== Conditioned culture medium of untreated human BT-474 breast cancer cells (positive-mode HILIC panel) ==

This is RPMI-1640 medium with dialyzed serum, collected after 24 hours on vehicle-treated BT-474 human breast cancer cells. Its contents are mostly medium components, modified by what the cells took up or released.

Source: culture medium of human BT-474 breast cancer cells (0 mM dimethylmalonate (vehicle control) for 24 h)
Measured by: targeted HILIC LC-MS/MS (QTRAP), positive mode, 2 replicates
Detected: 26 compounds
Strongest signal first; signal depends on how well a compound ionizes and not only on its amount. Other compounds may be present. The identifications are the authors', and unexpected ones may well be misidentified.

Histidine
Glutamine
Methionine
Isoleucine
Tyrosine
Leucine
Pyridoxine
Ornithine
Valine
Nicotinamide
Tryptophan
Urea
Proline
Threonine
Lysine
Serine
Asparagine
CAR 2:0
Biotin
Glycine
Pantothenic acid
Choline
Folic acid
Citrulline
Cysteine
Cyanocobalamin

Medium amino acids such as histidine, glutamine, methionine and isoleucine dominate, along with vitamins supplied by RPMI-1640 such as pyridoxine and nicotinamide. Acetylcarnitine is detected and is most likely released by the cells.